# Transmembrane protein 126A (TMEM126A), Chlorocebus sabaeus [A0A0D9QUL5]

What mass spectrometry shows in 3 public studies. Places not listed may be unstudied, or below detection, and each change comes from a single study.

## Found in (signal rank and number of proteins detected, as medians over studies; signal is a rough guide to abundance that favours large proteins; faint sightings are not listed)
  COS-7 cells [no. 2300 of 7900 (1 study)]
  Vero E6 cells (Chlorocebus sabaeus with Severe acute respiratory syndrome coronavirus 2) [no. 3100 of 5200 (2 studies, 2500 to 3600)]
  Vero E6 cells [no. 3100 of 5100 (2 studies, 2400 to 3800)]